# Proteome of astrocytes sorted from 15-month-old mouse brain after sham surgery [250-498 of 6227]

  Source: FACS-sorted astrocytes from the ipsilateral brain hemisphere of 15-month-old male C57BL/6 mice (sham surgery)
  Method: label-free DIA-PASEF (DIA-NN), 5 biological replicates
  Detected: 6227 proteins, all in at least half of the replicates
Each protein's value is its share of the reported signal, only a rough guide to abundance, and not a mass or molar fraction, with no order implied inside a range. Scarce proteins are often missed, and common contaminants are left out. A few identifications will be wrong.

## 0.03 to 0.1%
symbol	protein_id	name
Acad8	Q9D7B6	Isobutyryl-CoA dehydrogenase, mitochondrial
Acads	Q07417	Short-chain specific acyl-CoA dehydrogenase, mitochondrial
Acadsb	Q9DBL1	Short/branched chain specific acyl-CoA dehydrogenase, mitochondrial
Acadvl	P50544	Very long-chain specific acyl-CoA dehydrogenase, mitochondrial
Acot13	Q9CQR4	Acyl-coenzyme A thioesterase 13
Acot2	Q9QYR9	Acyl-coenzyme A thioesterase 2, mitochondrial
Acsbg1	Q99PU5	Long-chain-fatty-acid--CoA ligase ACSBG1
Acss1	Q99NB1	Acetyl-coenzyme A synthetase 2-like, mitochondrial
Actr1a	P61164	Alpha-centractin
Acy1	Q99JW2	Aminoacylase-1
Adk	P55264	Adenosine kinase
Afg2a	Q3UMC0	ATPase family gene 2 protein homolog A
Ahctf1	Q8CJF7	Protein ELYS
Aldh4a1	Q8CHT0	Delta-1-pyrroline-5-carboxylate dehydrogenase, mitochondrial
Aldh9a1	Q9JLJ2	4-trimethylaminobutyraldehyde dehydrogenase
Alyref	O08583	THO complex subunit 4
Anp32a	O35381	Acidic leucine-rich nuclear phosphoprotein 32 family member A
Apmap	Q9D7N9	Adipocyte plasma membrane-associated protein
Apoo	Q9DCZ4	MICOS complex subunit Mic26
Arf3/Arf1	P61205	ADP-ribosylation factor 3
Arf5	P84084	ADP-ribosylation factor 5
Asah1	Q9WV54	Acid ceramidase
Atp1a1	Q8VDN2	Sodium/potassium-transporting ATPase subunit alpha-1
Atp1a3	Q6PIC6	Sodium/potassium-transporting ATPase subunit alpha-3
Atp2a2	O55143	Sarcoplasmic/endoplasmic reticulum calcium ATPase 2
Atp5f1e	P56382	ATP synthase F(1) complex subunit epsilon, mitochondrial
Atp5if1	E9PV44	ATPase inhibitor, mitochondrial
Atp5mg	Q9CPQ8	ATP synthase F(0) complex subunit g, mitochondrial
Atp5po	Q9DB20	ATP synthase peripheral stalk subunit OSCP, mitochondrial
Atp6v1b2	P62814	V-type proton ATPase subunit B, brain isoform
Auh	Q9JLZ3	Methylglutaconyl-CoA hydratase, mitochondrial
Basp1	Q91XV3	Brain acid soluble protein 1
Bcas2	Q9D287	Pre-mRNA-splicing factor SPF27
Bckdha	P50136	2-oxoisovalerate dehydrogenase subunit alpha, mitochondrial
Bdh1	Q80XN0	D-beta-hydroxybutyrate dehydrogenase, mitochondrial
Bphl	Q8R164	Serine hydrolase BPHL
Cadm2	Q8BLQ9	Cell adhesion molecule 2
Calb1	P12658	Calbindin
Calu	O35887	Calumenin
Cat	P24270	Catalase
Cend1	Q9JKC6	Cell cycle exit and neuronal differentiation protein 1
Cenpv	Q9CXS4	Centromere protein V
Chchd3	Q9CRB9	MICOS complex subunit Mic19
Clpp	O88696	ATP-dependent Clp protease proteolytic subunit, mitochondrial
Cltc	Q68FD5	Clathrin heavy chain 1
Cnpy2	Q9QXT0	Protein canopy homolog 2
Cotl1	Q9CQI6	Coactosin-like protein
Cox6b1	P56391	Cytochrome c oxidase subunit 6B1
Cpe	Q00493	Carboxypeptidase E
Cplx1	P63040	Complexin-1
Cryab	P23927	Alpha-crystallin B chain
Cyb5b	Q9CQX2	Cytochrome b5 type B
Cycs	P62897	Cytochrome c, somatic
Dag1	Q62165	Dystroglycan 1
Dctn2	Q99KJ8	Dynactin subunit 2
Ddx39b	Q9Z1N5	Spliceosome RNA helicase Ddx39b
Dhrs4	Q99LB2	Dehydrogenase/reductase SDR family member 4
Dlst	Q9D2G2	Dihydrolipoyllysine-residue succinyltransferase component of 2-oxoglutarate dehydrogenase complex, mitochondrial
Dpy30	Q99LT0	Protein dpy-30 homolog
Dpysl3	Q62188	Dihydropyrimidinase-related protein 3
Dstn	Q9R0P5	Destrin
Dynll1	P63168	Dynein light chain 1, cytoplasmic
Dynll2	Q9D0M5	Dynein light chain 2, cytoplasmic
Dynlrb1	P62627	Dynein light chain roadblock-type 1
Ech1	O35459	Delta(3,5)-Delta(2,4)-dienoyl-CoA isomerase, mitochondrial
Echs1	Q8BH95	Enoyl-CoA hydratase, mitochondrial
Eci2	Q9WUR2	Enoyl-CoA delta isomerase 2
Eef1b	O70251	Elongation factor 1-beta
Eif4a2	P10630	Eukaryotic initiation factor 4A-II
Eif4h	Q9WUK2	Eukaryotic translation initiation factor 4H
Eif5a	P63242	Eukaryotic translation initiation factor 5A-1
Elavl1	P70372	ELAV-like protein 1
Eno2	P17183	Gamma-enolase
Epdr1	Q99M71	Mammalian ependymin-related protein 1
Etfdh	Q921G7	Electron transfer flavoprotein-ubiquinone oxidoreductase, mitochondrial
Fabp5	Q05816	Fatty acid-binding protein 5
Fasn	P19096	Fatty acid synthase
Fbxo2	Q80UW2	F-box only protein 2
Fh	P97807	Fumarate hydratase, mitochondrial
Fth1	P09528	Ferritin heavy chain
Fus	P56959	RNA-binding protein FUS
Gamt	O35969	Guanidinoacetate N-methyltransferase
Ganab	Q8BHN3	Neutral alpha-glucosidase AB
Gatad1	Q920S3	GATA zinc finger domain-containing protein 1
Gdi1	P50396	Rab GDP dissociation inhibitor alpha
Glo1	Q9CPU0	Lactoylglutathione lyase
Glod4	Q9CPV4	Glyoxalase domain-containing protein 4
Gltp	Q9JL62	Glycolipid transfer protein
Gna13	P27601	Guanine nucleotide-binding protein subunit alpha-13
Gnai2	P08752	Guanine nucleotide-binding protein G(i) subunit alpha-2
Golgb1	E9PVZ8	Golgin B1
Got1	P05201	Aspartate aminotransferase, cytoplasmic
Got2	P05202	Aspartate aminotransferase, mitochondrial
Gpd1	P13707	Glycerol-3-phosphate dehydrogenase [NAD(+)], cytoplasmic
Gpi	P06745	Glucose-6-phosphate isomerase
H3-5/H3-3a	P02301	Histone H3.3C
Hadh	Q61425	Hydroxyacyl-coenzyme A dehydrogenase, mitochondrial
Hdhd2	Q3UGR5	Haloacid dehalogenase-like hydrolase domain-containing protein 2
Hibadh	Q99L13	3-hydroxyisobutyrate dehydrogenase, mitochondrial
Hk1	P17710	Hexokinase-1
Hmga1	P17095	High mobility group protein HMG-I/HMG-Y
Hnrnpa0	Q9CX86	Heterogeneous nuclear ribonucleoprotein A0
Hnrnpab	Q99020	Heterogeneous nuclear ribonucleoprotein A/B
Hnrnpc	Q9Z204	Heterogeneous nuclear ribonucleoproteins C1/C2
Hnrnpr	Q8VHM5	Heterogeneous nuclear ribonucleoprotein Q
Hsd17b4	P51660	Peroxisomal multifunctional enzyme type 2
Hspa2	P17156	Heat shock-related 70 kDa protein 2
Idh1	O88844	Isocitrate dehydrogenase [NADP] cytoplasmic
Idh3b	Q91VA7	Isocitrate dehydrogenase [NAD] subunit, mitochondrial
Ighg2c	A0A0A6YY53	Immunoglobulin heavy constant gamma 2C
Khdrbs1	Q60749	KH domain-containing, RNA-binding, signal transduction-associated protein 1
Khsrp	Q3U0V1	Far upstream element-binding protein 2
Lamp1	P11438	Lysosome-associated membrane glycoprotein 1
Lap3	Q9CPY7	Cytosol aminopeptidase
Larp1	Q6ZQ58	La-related protein 1
Lasp1	Q61792	LIM and SH3 domain protein 1
Ldha	P06151	L-lactate dehydrogenase A chain
Lin7c	O88952	Protein lin-7 homolog C
Lxn	P70202	Latexin
Maea	Q4VC33	E3 ubiquitin-protein transferase MAEA
Maob	Q8BW75	Amine oxidase [flavin-containing] B
Mapk1	P63085	Mitogen-activated protein kinase 1
Marcks	P26645	Myristoylated alanine-rich C-kinase substrate
Mccc1	Q99MR8	Methylcrotonoyl-CoA carboxylase subunit alpha, mitochondrial
Mccc2	Q3ULD5	Methylcrotonoyl-CoA carboxylase beta chain, mitochondrial
Mgll	O35678	Monoglyceride lipase
Mmut	P16332	Methylmalonyl-CoA mutase, mitochondrial
Mrpl13	Q9D1P0	Large ribosomal subunit protein uL13m
Msi2	Q920Q6	RNA-binding protein Musashi homolog 2
Mtarc2	Q922Q1	Mitochondrial amidoxime reducing component 2
Mtpn	P62774	Myotrophin
Myef2	Q8C854	Myelin expression factor 2
Myl1	P05977	Myosin light chain 1/3, skeletal muscle isoform
Nadk2	Q8C5H8	NAD kinase 2, mitochondrial
Ncl	P09405	Nucleolin
Ndufa10	Q99LC3	NADH dehydrogenase [ubiquinone] 1 alpha subcomplex subunit 10, mitochondrial
Ndufa12	Q7TMF3	NADH dehydrogenase [ubiquinone] 1 alpha subcomplex subunit 12
Ndufa5	Q9CPP6	NADH dehydrogenase [ubiquinone] 1 alpha subcomplex subunit 5
Ndufa6	Q9CQZ5	NADH dehydrogenase [ubiquinone] 1 alpha subcomplex subunit 6
Ndufa7	Q9Z1P6	NADH dehydrogenase [ubiquinone] 1 alpha subcomplex subunit 7
Ndufab1	Q9CR21	Acyl carrier protein, mitochondrial
Ndufb1	P0DN34	NADH dehydrogenase [ubiquinone] 1 beta subcomplex subunit 1
Ndufb11	O09111	NADH dehydrogenase [ubiquinone] 1 beta subcomplex subunit 11, mitochondrial
Ndufb6	Q3UIU2	NADH dehydrogenase [ubiquinone] 1 beta subcomplex subunit 6
Ndufb8	Q9D6J5	NADH dehydrogenase [ubiquinone] 1 beta subcomplex subunit 8, mitochondrial
Ndufb9	Q9CQJ8	NADH dehydrogenase [ubiquinone] 1 beta subcomplex subunit 9
Ndufc2	Q9CQ54	NADH dehydrogenase [ubiquinone] 1 subunit C2
Ndufs2	Q91WD5	NADH dehydrogenase [ubiquinone] iron-sulfur protein 2, mitochondrial
Ndufs4	Q9CXZ1	NADH dehydrogenase [ubiquinone] iron-sulfur protein 4, mitochondrial
Ndufs6	P52503	NADH dehydrogenase [ubiquinone] iron-sulfur protein 6, mitochondrial
Ndufs7	Q9DC70	NADH dehydrogenase [ubiquinone] iron-sulfur protein 7, mitochondrial
Ndufs8	Q8K3J1	NADH dehydrogenase [ubiquinone] iron-sulfur protein 8, mitochondrial
Ndufv1	Q91YT0	NADH dehydrogenase [ubiquinone] flavoprotein 1, mitochondrial
Ndufv2	Q9D6J6	NADH dehydrogenase [ubiquinone] flavoprotein 2, mitochondrial
Nefm	P08553	Neurofilament medium polypeptide
Nherf1	P70441	Na(+)/H(+) exchange regulatory cofactor NHE-RF1
Nme1	P15532	Nucleoside diphosphate kinase A
Nptn	P97300	Neuroplastin
Nucb1	Q02819	Nucleobindin-1
Ogdh	Q60597	2-oxoglutarate dehydrogenase complex component E1
Park7	Q99LX0	Parkinson disease protein 7 homolog
Pcbp1	P60335	Poly(rC)-binding protein 1
Pcca	Q91ZA3	Propionyl-CoA carboxylase alpha chain, mitochondrial
Pdhx	Q8BKZ9	Pyruvate dehydrogenase protein X component, mitochondrial
Pdia4	P08003	Protein disulfide-isomerase A4
Pdia6	Q922R8	Protein disulfide-isomerase A6
Pfkm	P47857	ATP-dependent 6-phosphofructokinase, muscle type
Pfn1	P62962	Profilin-1
Pgm1	Q9D0F9	Phosphoglucomutase-1
Pgrmc1	O55022	Membrane-associated progesterone receptor component 1
Phb1	P67778	Prohibitin 1
Phyhipl	Q8BGT8	Phytanoyl-CoA hydroxylase-interacting protein-like
Ppa2	Q91VM9	Inorganic pyrophosphatase 2, mitochondrial
Ppib	P24369	Peptidyl-prolyl cis-trans isomerase B
Prkcsh	O08795	Glucosidase 2 subunit beta
Prodh	Q9WU79	Proline dehydrogenase 1, mitochondrial
Psma7	Q9Z2U0	Proteasome subunit alpha type-7
Psmb1	O09061	Proteasome subunit beta type-1
Ptpn23	Q6PB44	Tyrosine-protein phosphatase non-receptor type 23
Pura	P42669	Transcriptional activator protein Pur-alpha
Pygm	Q9WUB3	Glycogen phosphorylase, muscle form
Qki	Q9QYS9	KH domain-containing RNA-binding protein QKI
Rab1a	P62821	Ras-related protein Rab-1A
Rab5c	P35278	Ras-related protein Rab-5C
Rab7a	P51150	Ras-related protein Rab-7a
Rac1	P63001	Ras-related C3 botulinum toxin substrate 1
Ran	P62827	GTP-binding nuclear protein Ran
Rbbp7	Q60973	Histone-binding protein RBBP7
Rbmxl1	Q91VM5	RNA binding motif protein, X-linked-like-1
Rbp1	Q00915	Retinol-binding protein 1
Rida	P52760	2-iminobutanoate/2-iminopropanoate deaminase
Rpl11	Q9CXW4	Large ribosomal subunit protein uL5
Rplp1	P47955	Large ribosomal subunit protein P1
Rps19	Q9CZX8	Small ribosomal subunit protein eS19
Rtn3	Q9ES97	Reticulon-3
S100a1	P56565	Protein S100-A1
S100a6	P14069	Protein S100-A6
Sar1a	P36536	Small COPII coat GTPase SAR1A
Selenbp1	P17563	Methanethiol oxidase
Septin2	P42208	Septin-2
Septin7	O55131	Septin-7
Septin8	Q8CHH9	Septin-8
Skp1	Q9WTX5	S-phase kinase-associated protein 1
Slc27a1	Q60714	Long-chain fatty acid transport protein 1
Slc2a1	P17809	Solute carrier family 2, facilitated glucose transporter member 1
Slc4a4	O88343	Electrogenic sodium bicarbonate cotransporter 1
Slc6a1	P31648	Sodium- and chloride-dependent GABA transporter 1
Sncg	Q9Z0F7	Gamma-synuclein
Snrpe	P62305	Small nuclear ribonucleoprotein E
Snrpg	P62309	Small nuclear ribonucleoprotein G
Snrpn	P63163	Small nuclear ribonucleoprotein-associated protein N
Snu13	Q9D0T1	NHP2-like protein 1
Snx6	Q6P8X1	Sorting nexin-6
Sptbn1	Q62261	Spectrin beta chain, non-erythrocytic 1
Srp54	P14576	Signal recognition particle subunit SRP54
Srsf1	Q6PDM2	Serine/arginine-rich splicing factor 1
Srsf2	Q62093	Serine/arginine-rich splicing factor 2
Srsf4	Q8VE97	Serine/arginine-rich splicing factor 4
Srsf7	Q8BL97	Serine/arginine-rich splicing factor 7
Ssr1	Q9CY50	Translocon-associated protein subunit alpha
Stip1	Q60864	Stress-induced-phosphoprotein 1
Stmn1	P54227	Stathmin
Stxbp1	O08599	Syntaxin-binding protein 1
Sucla2	Q9Z2I9	Succinate--CoA ligase [ADP-forming] subunit beta, mitochondrial
Sumo2	P61957	Small ubiquitin-related modifier 2
Syncrip	Q7TMK9	Heterogeneous nuclear ribonucleoprotein Q
Tagln3	Q9R1Q8	Transgelin-3
Taldo1	Q93092	Transaldolase
Tardbp	Q921F2	TAR DNA-binding protein 43
Thy1	P01831	Thy-1 membrane glycoprotein
Timm8a1	Q9WVA2	Mitochondrial import inner membrane translocase subunit Tim8 A
Tmed10	Q9D1D4	Transmembrane emp24 domain-containing protein 10
Tmed4	Q8R1V4	Transmembrane emp24 domain-containing protein 4
Tmpo	Q61029	Lamina-associated polypeptide 2, isoforms beta/delta/epsilon/gamma
Tpm3	P21107	Tropomyosin alpha-3 chain
Tppp	Q7TQD2	Tubulin polymerization-promoting protein
Trim28	Q62318	Transcription intermediary factor 1-beta
Tubb2b	Q9CWF2	Tubulin beta-2B chain
Tubb5	P99024	Tubulin beta-5 chain
Tufm	Q8BFR5	Elongation factor Tu, mitochondrial
Uba1	Q02053	Ubiquitin-like modifier-activating enzyme 1
Ugp2	Q91ZJ5	UTP--glucose-1-phosphate uridylyltransferase
Usp5	P56399	Ubiquitin carboxyl-terminal hydrolase 5
Vamp2	P63044	Vesicle-associated membrane protein 2
Vapa	Q9WV55	Vesicle-associated membrane protein-associated protein A
Vcp	Q01853	Transitional endoplasmic reticulum ATPase
Vdac3	Q60931	Non-selective voltage-gated ion channel VDAC3
Ywhab	Q9CQV8	14-3-3 protein beta/alpha
Ywhaq	P68254	14-3-3 protein theta